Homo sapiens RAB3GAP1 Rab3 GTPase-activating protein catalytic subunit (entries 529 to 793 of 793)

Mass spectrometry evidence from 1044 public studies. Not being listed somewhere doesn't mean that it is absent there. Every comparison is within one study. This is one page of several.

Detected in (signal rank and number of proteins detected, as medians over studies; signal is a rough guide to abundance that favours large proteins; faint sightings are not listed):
LP-1 cells  no. 3100 of 8100 (1 study)
occipital cortex  no. 2200 of 3800 (1 study)
colorectal adenoma  no. 2500 of 5200 (2 studies, 1500 to 3600)
CD34+ bone marrow cells  no. 2200 of 4100 (1 study)
AML cells  no. 2700 of 5800 (4 studies, 570 to 3200)
frontal lobe  no. 1900 of 3000 (1 study)
esophagus  no. 2700 of 5900 (2 studies, 1900 to 3500)
NLF cells  no. 2100 of 3600 (1 study)
NCI-H23 cells  no. 2800 of 6100 (2 studies, 2500 to 3000)
adipose-derived stem cells  no. 2000 of 3100 (1 study)
MEG-01 cells  no. 3000 of 7300 (2 studies, 2700 to 3400)
coronary artery endothelial cells  no. 2500 of 4800 (2 studies, 2100 to 2800)
NCI-H1650 cells  no. 2100 of 3300 (1 study)
A431/CCKBR cells  no. 2100 of 3500 (1 study)
placental villi (Homo sapiens with Zika virus)  no. 2000 of 3200 (1 study)
patient-derived glioblastoma cells  no. 2300 of 4100 (1 study)
RH36 cells  no. 2300 of 4300 (1 study)
SCC61 cells  no. 2100 of 3300 (1 study)
placental villi  no. 2000 of 3200 (1 study)
SK-MEL-2 cells  no. 2900 of 6600 (1 study)
Jurkat cells  no. 3000 of 6800 (11 studies, middle half 2900 to 3400)
leukemic stem/progenitor cells  no. 3200 of 7800 (1 study)
RCC4 cells  no. 2900 of 6300 (1 study)
Expi293F cells  no. 2100 of 3400 (1 study)
epidermis of skin equivalent  no. 2200 of 3700 (1 study)
tear fluid  no. 2100 of 3200 (2 studies, 1900 to 2300)
JSQ-3 cells  no. 2100 of 3300 (1 study)
Flp-In 293 cells  no. 3300 of 7700 (1 study)
diffuse intrinsic pontine glioma cells  no. 2100 of 3300 (1 study)
SQ20B cells  no. 2100 of 3200 (1 study)
MelJuSo cells  no. 3100 of 6700 (1 study)
THP-1 cells (Homo sapiens with Mycobacterium marinum)  no. 2100 of 3100 (1 study)
urothelial tumor cells  no. 2300 of 3700 (1 study)
VCaP cells  no. 3000 of 6300 (2 studies, 2400 to 3600)
patient-derived tumoroids  no. 3100 of 6600 (1 study)
LUHMES cells  no. 2600 of 4700 (2 studies, 2500 to 2700)
OE33 cells  no. 2600 of 4600 (2 studies, 2200 to 2900)
brainstem organoids  no. 2100 of 3000 (1 study)
hepatocytes  no. 2700 of 5200 (2 studies, 2600 to 2900)
3D bone model  no. 2200 of 3300 (1 study)
SW620 cells  no. 3100 of 6800 (3 studies, 2000 to 3700)
ALL-SIL cells  no. 2200 of 3300 (1 study)
AMO-1 cells  no. 2800 of 5300 (1 study)
MV4-11 cells  no. 3200 of 7000 (4 studies, 1800 to 4500)
iPSC-derived podocytes  no. 2200 of 3400 (1 study)
medulloblastoma  no. 3400 of 7700 (2 studies, 2200 to 4500)
Purkinje cells  no. 2200 of 3400 (1 study)
colon goblet cells  no. 3200 of 6800 (1 study)
colon mucosa  no. 2600 of 4600 (2 studies, 2300 to 2900)
naive pluripotent stem cells  no. 2500 of 4300 (1 study)
hepatic progenitor cells  no. 2300 of 3400 (1 study)
OV231 cells  no. 3300 of 7200 (1 study)
hematopoietic stem cells  no. 2300 of 3500 (1 study)
BeWo b30 cells  no. 2500 of 4000 (1 study)
peripheral blood leukemia cells  no. 3000 of 5600 (3 studies, 2500 to 3000)
aortic smooth muscle cells  no. 2900 of 5300 (1 study)
Huh7 xenograft tumor (Homo sapiens with Mus musculus)  no. 2600 of 4400 (1 study)
differentiated neurons  no. 2200 of 3200 (1 study)
liver  no. 2900 of 5100 (11 studies, middle half 2600 to 3500)
skin tumor  no. 3200 of 6500 (1 study)
HEK293 Flp-In cells  no. 3700 of 8400 (1 study)
liver metastasis  no. 3400 of 7000 (1 study)
HGEK-16 gingival keratinocytes (Homo sapiens with Aggregatibacter aphrophilus)  no. 2300 of 3300 (1 study)
femoral artery  no. 2400 of 3600 (1 study)
P12-ICHIKAWA cells  no. 2300 of 3300 (1 study)
T cells  no. 2700 of 4400 (5 studies, 320 to 3600)
thoracic aorta  no. 3300 of 6800 (1 study)
MUTZ-3 cells  no. 2600 of 4200 (1 study)
ileum  no. 2400 of 3500 (1 study)
ovarian carcinoma  no. 2700 of 4400 (1 study)
lung adenocarcinoma cells  no. 3500 of 7100 (2 studies, 3200 to 3700)
brainstem  no. 2600 of 4000 (1 study)
head and neck squamous cell carcinoma tumor  no. 3900 of 9200 (1 study)
monocyte-derived mature dendritic cells (Homo sapiens with Human alphaherpesvirus 1)  no. 2600 of 3900 (1 study)
intermediate monocytes  no. 2600 of 4100 (1 study)
exocrine pancreas  no. 3200 of 5800 (2 studies, 2900 to 3400)
dentate gyrus  no. 2900 of 4900 (1 study)
A375R cells  no. 3100 of 5600 (1 study)
exocrine pancreas parenchyma  no. 3200 of 5900 (1 study)
colon cancer cells  no. 3300 of 6100 (1 study)
myocardium  no. 3200 of 6000 (1 study)
KM12SM cells  no. 3400 of 6700 (1 study)
pelvis  no. 3100 of 5400 (1 study)
HEK293A cells  no. 2800 of 4400 (1 study)
iPSC-derived cardioids  no. 2800 of 4600 (1 study)
tonsil  no. 3000 of 5000 (1 study)
oral squamous cell carcinoma  no. 2900 of 4600 (1 study)
breast  no. 3400 of 6600 (2 studies, 2400 to 4500)
Burkitt lymphoma tumor  no. 3000 of 4900 (1 study)
acute myeloid leukemia cells  no. 2800 of 4300 (1 study)
HCT-15 cells  no. 3300 of 5900 (2 studies, 2100 to 4400)
skin  no. 3100 of 5200 (3 studies, 3000 to 3100)
right atrial appendage  no. 2700 of 3900 (1 study)
jejunal enteroids  no. 3500 of 6700 (1 study)
HepAD38 cells  no. 2900 of 4400 (1 study)
vertebra bone marrow  no. 3200 of 5400 (1 study)
BE(2)-C cells  no. 3200 of 5400 (2 studies, 2200 to 4300)
LGG275 astrocytoma cells  no. 3200 of 5300 (1 study)
UM-UC-3 cells  no. 3200 of 5200 (1 study)
prostate cancer cells  no. 4100 of 8400 (2 studies, 3500 to 4600)
heart  no. 2900 of 4200 (1 study)
vertebra  no. 3400 of 5700 (1 study)
peripheral blood AML blasts  no. 3300 of 5500 (1 study)
anterior lens capsule  no. 3300 of 5500 (1 study)
LS174T cells  no. 3500 of 6000 (1 study)
iPSC-derived cardiomyocyte differentiation culture  no. 3000 of 4400 (1 study)
pluripotent stem cells  no. 3400 of 5600 (1 study)
pelvis bone marrow  no. 3400 of 5500 (1 study)
CD4+ CAR-T cells  no. 3300 of 5100 (1 study)
KM12C cells  no. 3800 of 6800 (1 study)
transplanted colon organoids  no. 3200 of 4700 (1 study)
jejunal mucosa  no. 4000 of 6400 (1 study)
pancreatic stroma  no. 3600 of 5300 (1 study)
iPSC-derived midbrain progenitor cells  no. 4100 of 6700 (1 study)
iPSC-derived cardiomyocytes  no. 4000 of 6400 (4 studies, 2000 to 4400)
medulloblastoma tumor  no. 4600 of 8300 (1 study)
CD8+ CAR-T cells  no. 4100 of 6400 (1 study)
jejunal enterocytes  no. 4100 of 6200 (1 study)

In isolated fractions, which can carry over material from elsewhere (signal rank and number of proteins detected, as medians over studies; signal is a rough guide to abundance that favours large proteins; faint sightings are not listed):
K562 cells, lysosomal insoluble fraction  no. 300 of 3600 (1 study)
SHEP21N cells, membranes  no. 320 of 3200 (1 study)
HEK293T cells, gel filtration complex fractions  no. 250 of 1500 (1 study)
fibroblasts, cytosol  no. 560 of 6100 (1 study)
RT4 cells, amyloid fraction  no. 270 of 1300 (1 study)
fibroblasts, cytosol (Homo sapiens with Murine respirovirus)  no. 630 of 5900 (1 study)
angular gyrus, sarkosyl-insoluble fraction  no. 740 of 7500 (1 study)
cerebral cortex, insoluble fraction  no. 310 of 1200 (1 study)
brain, sarkosyl-insoluble fraction  no. 500 of 2500 (1 study)
rhabdomyosarcoma cells, membranes  no. 720 of 4500 (1 study)
fetal cortex cerebroids, insoluble extracellular matrix fraction  no. 560 of 2500 (1 study)
HepG2 cells, mitochondria  no. 470 of 1700 (1 study)
Huh7 cells, cytoplasm  no. 890 of 5700 (1 study)
retinal pigment epithelium, mitochondria-enriched fraction  no. 840 of 4100 (1 study)
MDA-MB-231 cells, sheddome supernatant  no. 600 of 2100 (1 study)
cerebral cortex, synaptoneurosomes  no. 1000 of 5400 (1 study)
angular gyrus, Sarkosyl-soluble fraction  no. 880 of 4000 (1 study)
foreskin fibroblasts, cytoplasm  no. 1100 of 5900 (1 study)
HEK293 cells, cytosol  no. 850 of 3500 (1 study)
fibroblasts, organelles (Homo sapiens with Murine respirovirus)  no. 1200 of 6700 (1 study)
spinal cord, synaptoneurosomes  no. 1200 of 5500 (1 study)
iPSC-derived cortical neurons, insoluble fraction  no. 920 of 3200 (1 study)
fibroblasts, organelles  no. 1400 of 6700 (1 study)
K562 cells, NP-40-soluble fraction  no. 1300 of 5400 (1 study)
HBEC34-KT cells, culture medium  no. 1500 of 5000 (1 study)
engineered vascular tissue, soluble extract  no. 2400 of 8100 (1 study)

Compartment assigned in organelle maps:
cytosol  U2OS cells, NCI-H1568 cells, NCI-H1975 cells, NCI-H2009 cells, THP-1 cells, iNeurons, iPSC-CMs

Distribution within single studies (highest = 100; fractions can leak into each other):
HCC38 cells 100, HCC1419 cells 70, BT-20 cells 68, MDA-MB-157 cells 65, down to CAL-51 cells 47
foreskin fibroblasts 100, induced pluripotent stem cells 67, embryoid bodies 54
RKO cells 100, induced pluripotent stem cells 52, HT-29 cells 41
MM6 cells 100, SET-2 cells 94, THP-1 cells 92, Mono-Mac-6 cells 86, down to MV4-11 cells 45
COR-L24 cells 100, TT cells 94, KYSE-270 cells 67, SU.86.86 cells 37
SK-N-AS cells 100, CAL-33 cells 92, HEK293T cells 74, Jurkat cells 37
SNU-387 cells 100, SNU-182 cells 27, Hep3B cells 22, PLC/PRF/5 cells 20, down to HLE cells 8
K562 cells 100, A431 cells 80, BLM cells 75, NCI-H1975 cells 74, down to SK-MEL-2 cells 48
AsPC-1 cells 100, Panc 10.05 cells 52, MIA PaCa-2 cells 39, HPAC cells 39, down to PANC-1 cells 28
SNU-387 cells 100, PH5CM-LTb1 cells 29, SNU-182 cells 27, Hep3B cells 22, down to HLE cells 8
KURAMOCHI cells 100, A2780 cells 82, NIH:OVCAR-3 cells 80, OVSAHO cells 79, down to IGROV1 cells 16
fractions of neural stem cells: cytosol 100, whole 79, nucleus 21
fractions of HEK293T cells: SEC61b-positive ER membrane vesicles 100, microsomes 36, whole 32

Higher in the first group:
triple-negative breast tumor vs matched adjacent non-tumor tissue, in surgically resected breast tissue from patients with triple-negative breast cancer: 1.7× (n=9)
SARS-CoV-2 infection (24 h) vs mock, in human Calu-3 cells: 1.4× (n=3)
Plasmax vs DMEM culture medium, in human CRL-1620 brain cancer cells: quantified only in Plasmax (n=3)
SDHA knockout vs control, in human HEK293 cells: 1.6× (n=3)
MG132 vs DMSO in cysteine-free medium, in human HEK293T cells: 1.5× (n=4)
day 40 neurons vs undifferentiated iPSCs, in human iPSC-derived NGN2-induced glial-free excitatory neurons (igNeurons) differentiated from iPSCs: 1.6× (n=3)
ATP6V1E1 knockdown vs non-targeting control, in lysosomes isolated by Lyso-IP from human K562 CRISPRi cells (total lysosomal extract): 1.6× (n=3)
hepatocellular carcinoma tumor vs adjacent non-tumor tissue, in liver tissue from patients with hepatocellular carcinoma: 2× (n=124)
day 15 of differentiation vs day 0, wild type, in human LUHMES cells differentiated towards neurons in culture: 1.6× (n=3)
M2 macrophages vs monocytes, in monocyte-derived myeloid cells from healthy human blood donors vs monocytes from healthy human blood donors: 1.8× (n=3)
cisplatin-resistant vs cisplatin-sensitive, in human MDA-MB-231 triple-negative breast cancer cells: 1.8× (n=3)
pancreatic ductal adenocarcinoma vs normal, in formalin-fixed paraffin-embedded pancreas tissue from people: 2× (n=9)
day 59 duct-like organoids vs day 13 pancreatic progenitors, in pancreatic cells differentiated in vitro from human embryonic stem cell line HUES8: 1.3× (n=3)
day 18 vs day 0 of neuronal induction, 3D culture, in human ReNcell neural stem cells differentiated into neurons: 1.3× (n=2)
2 days after wounding vs 1 day after wounding, in full-thickness skin biopsies from leg wounds of healthy older adults: 1.6× (n=14)
7 days after wounding vs 1 day after wounding, in full-thickness skin biopsies from leg wounds of healthy older adults: 1.5× (n=14)
periprosthetic joint infection vs non-infectious arthroplasty failure, in sonicate fluid from arthroplasty components removed at revision surgery from people: 4.1× (n=24)
40 nM bis-HTE-dd-cGAMP for 18 h vs untreated, in human THP-1 monocytic cells: 1.5× (n=4)

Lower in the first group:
22Rv1 prostate cancer cells vs benign RWPE-1 cells, both in MEM, in human 22Rv1 prostate cancer cells vs human RWPE-1 benign prostate epithelial cells: 2.6× (n=3)
BT-549 triple-negative breast cancer cells vs non-tumorigenic MCF-10A cells, in human BT-549 breast cancer cells vs human MCF-10A breast epithelial cells: 1.7× (n=9)
60 days of differentiation vs undifferentiated stem cells, in human neocortex-derived neuroepithelial stem cell cultures: 2× (n=3)
90 days of differentiation vs undifferentiated stem cells, in human neocortex-derived neuroepithelial stem cell cultures: 1.6× (n=3)
CSC-enriched spheroids in serum-free 3D culture vs adherent parental cells in serum-containing medium, in human HCT116 colorectal cancer cells: 2.3× (n=3)
serum-free substitute vs fetal bovine serum at seeding, 3 weeks culture, in 3D spheroids of primary human hepatocytes: 1.6× (n=4)
day 4 vs day 0 of neuronal differentiation, in H9 human embryonic stem cells differentiating into induced neurons by NGN2 induction: 1.4× (n=2)
day 6 vs day 0 of neuronal differentiation, in H9 human embryonic stem cells differentiating into induced neurons by NGN2 induction: 1.3× (n=2)
day 12 vs day 0 of neuronal differentiation, in H9 human embryonic stem cells differentiating into induced neurons by NGN2 induction: 1.3× (n=2)
day 4 of differentiation vs day 0 iPSCs, in human Ff-I01 iPSCs differentiated into hepatocyte-like cells in 2D culture: 1.4× (n=2)
day 7 of differentiation vs day 0 iPSCs, in human Ff-I01 iPSCs differentiated into hepatocyte-like cells in 2D culture: 2.2× (n=3)
day 9 of differentiation vs day 0 iPSCs, in human Ff-I01 iPSCs differentiated into hepatocyte-like cells in 2D culture: 2.2× (n=3)
day 11 of differentiation vs day 0 iPSCs, in human Ff-I01 iPSCs differentiated into hepatocyte-like cells in 2D culture: 2.2× (n=3); this study has 3 more such comparisons
chronic BRAF-inhibitor resistant vs parental, both DMSO-treated, in human K029A melanoma cells: 1.4× (n=3)
LNCaP prostate cancer cells vs benign RWPE-1 cells, both in MEM, in human LNCaP prostate cancer cells vs human RWPE-1 benign prostate epithelial cells: 2.2× (n=3)
5 uM brequinar (24 h) vs DMSO, in human PaTu-8988T pancreatic cancer cells: 1.4× (n=3)
FB23-2 (8 µM, 24 h) vs DMSO, in patient-derived SU-DIPGXIII diffuse midline glioma cells: 1.5× (n=3)

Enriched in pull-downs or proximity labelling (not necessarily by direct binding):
CAR-BirA BioID vs control construct, in streptavidin pull-downs from human 16HBE bronchial epithelial cells: 11× (n=4)
TurboID-KCNK3 pull-down vs YFP or empty-vector control, in streptavidin pull-downs of biotinylated proteins from human cells expressing TurboID constructs: 2.7× (n=4)
TurboID-PARP7 pull-down vs parental cells without TurboID, in streptavidin pull-downs of biotinylated proteins from human HAP1 cells: 5.2× (n=3)
anti-PDZD8 immunoprecipitation vs no-antibody control, in immunoprecipitates from DSP-crosslinked human HCT116 cells: quantified only in PDZD8 IP (n=3)
anti-Protrudin immunoprecipitation vs no-antibody control, in immunoprecipitates from DSP-crosslinked human HCT116 cells: quantified only in Protrudin IP (n=3)
GFP-METTL9 pull-down vs GFP alone, in GFP-Trap pull-downs from human HEK-293 T-REx Flp-In cells: quantified only in GFP-METTL9 (n=3)
nsp1-BioID2 pull-down vs BioID2-HA control pull-down, in streptavidin pull-downs of biotinylated proteins from human HEK293 cells expressing BioID2 fusions: 5.1× (n=2)
APEX2-ULK1 vs APEX2 alone, both with non-targeting siRNA, in APEX2 proximity-labelling streptavidin pull-downs from human HEK293 Flp-In T-REx cells: 3.9× (n=3)
HA-miniTurboID-DPP9 S730A pull-down vs cells without bait, both with thapsigargin, in streptavidin pull-downs of biotinylated proteins from human HEK293 DPP9 knockout Flp-In T-REx cells: 7.8× (n=2)
TurboID-NUDT5 vs TurboID-GFP, in streptavidin pull-downs from human HEK293 Flp-In cells expressing doxycycline-induced TurboID-NUDT5, grown with adenosine and biotin vs streptavidin pull-downs from human HEK293 Flp-In cells expressing doxycycline-induced TurboID-GFP, grown with adenosine and biotin: 2.4× (n=3)
anti-SSBP1 antibody vs control IgG, in antibody-guided proximity-labeling pull-downs from human HEK293T cells: 9.3× (n=3)
TwinStrep-AMPK alpha1 pull-down vs vector control pull-down, in Strep affinity pull-downs from human HEK293T cells: quantified only in AMPK alpha1 bait (n=3)
HDAC1-BirA* pull-down vs BirA*-NLS, in streptavidin pull-downs from human HEK293T cells transiently expressing BirA* fusion proteins: 2.5× (n=3)
BirA*-CoREST1 pull-down vs BirA*-NLS, in streptavidin pull-downs from human HEK293T cells transiently expressing BirA* fusion proteins: 2.3× (n=3)
FAM134C homodimer pull-down vs Venus fragments alone, in anti-GFP pull-downs from human HEK293T cells transiently expressing split-Venus fragments: quantified only in FAM134C homodimer (n=3)
SFB-FAM134B pull-down vs SFB-empty pull-down, both with non-targeting siRNA, in pull-downs of SFB-tagged proteins from human HEK293T cells: 3.3× (n=3)
BBS6-GFP pull-down vs GFP alone, in anti-GFP pull-downs from human HEK293T cells transfected with GFP constructs: quantified only in BBS6 bait (n=4)
IRE1α-TurboID vs V5-TurboID control, both with DMSO, in streptavidin pull-downs of biotinylated proteins from human HMC-1.2 mast cell leukemia cells expressing IRE1α-TurboID vs streptavidin pull-downs of biotinylated proteins from human HMC-1.2 mast cell leukemia cells expressing V5-TurboID: 7.9× (n=3)
IRE1α-TurboID vs V5-TurboID control, both with tunicamycin, in streptavidin pull-downs of biotinylated proteins from human HMC-1.2 mast cell leukemia cells expressing IRE1α-TurboID vs streptavidin pull-downs of biotinylated proteins from human HMC-1.2 mast cell leukemia cells expressing V5-TurboID: 4.2× (n=3)
IRE1β-TurboID vs V5-TurboID control, both with DMSO, in streptavidin pull-downs of biotinylated proteins from human HMC-1.2 mast cell leukemia cells expressing IRE1β-TurboID vs streptavidin pull-downs of biotinylated proteins from human HMC-1.2 mast cell leukemia cells expressing V5-TurboID: 5.7× (n=3)
IRE1β-TurboID vs V5-TurboID control, both with tunicamycin, in streptavidin pull-downs of biotinylated proteins from human HMC-1.2 mast cell leukemia cells expressing IRE1β-TurboID vs streptavidin pull-downs of biotinylated proteins from human HMC-1.2 mast cell leukemia cells expressing V5-TurboID: 2.9× (n=3)
NDP52 IP vs control IP, both irradiated, in human Group 3 medulloblastoma cells: 2.2× (n=3)
HSP27 immunoprecipitation vs beads-only control, in anti-HSP27 immunoprecipitations from human PC-3 prostate cancer cells: 3.6× (n=3)
HILPDA-TurboID pull-down vs NES-TurboID pull-down, in streptavidin pull-downs from human RCC4 clear cell renal carcinoma cells expressing TurboID fusions: 2.6× (n=2)
NS4A BioID vs negative control, in BioID proximity-labelled proteins from human T-REx HEK293 cells: 11× (n=4)
APEX2-ULK1 wild type vs APEX2 alone, both tethered to mitochondria, in APEX2 proximity-labelling streptavidin pull-downs from human U2OS Flp-In T-REx cells expressing mitochondria-anchored FRB-FIS1: 3.9× (n=3)

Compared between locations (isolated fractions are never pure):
density fraction 4 (endo-lysosomal-enriched EVs) vs fraction 1 (plasma membrane-enriched EVs), in extracellular vesicles isolated by density gradient from postmortem brain tissue of individuals with Alzheimer's disease: 2.1× higher (n=8)
nucleus vs cytosol, resting cells, in Homo sapiens CD4+ T cells: 3.2× lower (n=3)
membrane/organelle fraction vs cytosol, resting cells, in Homo sapiens CD4+ T cells: 1.9× lower (n=3)
embryonic stem cells vs foreskin fibroblasts, in Homo sapiens: 1.6× lower (n=3)
fibroblasts vs iPSCs, in Homo sapiens: 1.5× higher (n=3)
nuclear fraction vs cytoplasmic fraction, in Homo sapiens HEK293F cells: 2.5× lower (n=4)
neurites vs somata, wild-type ZNF804A, in Homo sapiens iPSC-derived cortical neurons: 1.6× higher (n=5)
nucleus vs whole cell input, in human neural stem cells: 3.5× lower (n=4)
nucleus vs cytosol, in human neural stem cells: 4.6× lower (n=4)
islets vs exocrine tissue, non-pregnant, in Homo sapiens: 1.7× higher (n=6)
RKO cells vs iPSCs, in Homo sapiens: 1.9× higher (n=3)

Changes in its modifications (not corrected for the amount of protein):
S379 phosphorylation (Q15042): 10% serum (10 min) vs untreated, in human cardiac myocytes (HCM) in culture: 3.8× higher (n=4)
S379 phosphorylation (Q15042): 10% serum (10 min) vs untreated, in human HepG2 cells: 4.1× higher (n=4)
S379 phosphorylation (Q15042): 10% serum (10 min) vs untreated, in human ML-1 cells: 13× higher (n=4)
S5 phosphorylation (Q15042): USP7 inhibitor (2 h) vs untreated, in human retinal pigment epithelial cells: 1.4× lower (n=3)
S5 phosphorylation (Q15042): okadaic acid vs untreated, in human retinal pigment epithelial cells: 1.4× lower (n=3)
S537 phosphorylation (Q15042): hypoxia and glucose deprivation vs normoxia and glucose-replete, in human 5637 bladder cancer cells: 4.8× higher (n=3)
S537 phosphorylation (Q15042): 30 min anti-IgM stimulation vs unstimulated, both with DMSO solvent, in human BL-2 Burkitt lymphoma cells: 3.2× higher (n=2)
S537 phosphorylation (Q15042): CRP-XL (10 µg/ml, 5 min) vs resting, in washed blood platelets from healthy adult volunteers: 5.4× higher (n=5)
S537 phosphorylation (Q15042): 10% serum (10 min) vs untreated, in human BT-474 cells: 38× higher (n=4)
S537 phosphorylation (Q15042): 10% serum (10 min) vs untreated, in human cardiac myocytes (HCM) in culture: 6.1× higher (n=4)
S537 phosphorylation (Q15042): 10% serum (10 min) vs untreated, in human DLD-1 cells: 13× higher (n=4)
S537 phosphorylation (Q15042): 10% serum (10 min) vs untreated, in human HaCaT cells: 27× higher (n=4)
S537 phosphorylation (Q15042): cardiac progenitor cell EVs (30 min) vs PBS, in human HMEC-1 microvascular endothelial cells: 1.6× higher (n=3)
S537 phosphorylation (Q15042): calcium ionophore-derived EVs (30 min) vs PBS, in human HMEC-1 microvascular endothelial cells: 2× higher (n=3)
S537 phosphorylation (Q15042): 10% serum (10 min) vs untreated, in human ML-1 cells: 5.1× higher (n=4)
S537 phosphorylation (Q15042): vvDD-IL2 vaccinia virus infection vs mock, in human PANC-1 pancreatic carcinoma cells: 1.7× higher (n=4)
S537 phosphorylation (Q15042): SCF (8 min) vs untreated, in human skin-derived mast cells cultured from skin: quantified only in SCF 8 min (n=3)
S537 phosphorylation (Q15042): SCF (30 min) vs untreated, in human skin-derived mast cells cultured from skin: quantified only in SCF 30 min (n=3)
S537 phosphorylation (Q15042): SCF (8 min) vs untreated, in human skin-derived mast cells cultured from foreskin tissue: quantified only in SCF 8 min (n=3)
S537 phosphorylation (Q15042): SCF (30 min) vs untreated, in human skin-derived mast cells cultured from foreskin tissue: quantified only in SCF 30 min (n=3)
S537 phosphorylation (Q15042): hypoxia and glucose deprivation vs normoxia and glucose-replete, in human T24 bladder cancer cells: 3.1× higher (n=3)
S537 phosphorylation (Q15042): trametinib (1 µM, 2 h) vs DMSO, in human WM239a melanoma cells stably expressing BRAF V600E: 21× lower (n=4)
S537 phosphorylation (Q15042): 100 nM trametinib (2 h) vs DMSO, in human WM239a melanoma cells stably transfected with empty vector: 17× lower (n=4)
S664 phosphorylation (Q15042): 10% serum (10 min) vs untreated, in human cardiac myocytes (HCM) in culture: 15× higher (n=4)
S664 phosphorylation (Q15042): Salmonella infection (30 min) vs uninfected, in human HCT116 cells: 1.5× higher (n=3)
S664 phosphorylation (Q15042): copanlisib plus subasumstat (24 h) vs vehicle control (24 h), in human pancreatic ductal adenocarcinoma cells: 2.2× lower (n=3)
S664 phosphorylation (Q15042): DYRK1A(WT)-SFB overexpression vs parental, in human RPE-1 retinal pigment epithelial cells: 1.8× higher (n=4)
S664 phosphorylation (Q15042): kinase-dead DYRK1A(K188R)-SFB vs wild-type DYRK1A-SFB overexpression, in human RPE-1 retinal pigment epithelial cells: 1.5× lower (n=4)
S676 phosphorylation (Q15042): 30 min anti-IgM stimulation vs unstimulated, both with DMSO solvent, in human BL-2 Burkitt lymphoma cells: 2× higher (n=2)
S694 phosphorylation (Q15042): 10% serum (10 min) vs untreated, in human MIA PaCa-2 cells: 11× lower (n=4)
S919 phosphorylation (Q15042): 4 days vs 0 min of differentiation, in human pluripotent stem cells differentiating into cerebral organoids: 1.6× lower (n=4)
S919 phosphorylation (Q15042): 8 days vs 0 min of differentiation, in human pluripotent stem cells differentiating into cerebral organoids: 1.5× lower (n=4)
T663 phosphorylation (Q15042): Salmonella infection (30 min) vs uninfected, in human HCT116 cells: 1.6× higher (n=3)
T663 phosphorylation (Q15042): Salmonella infection for 2 h vs 30 min, in human HCT116 cells: 1.7× lower (n=3)
T663 phosphorylation (Q15042): okadaic acid vs untreated, in human retinal pigment epithelial cells: 1.5× lower (n=3)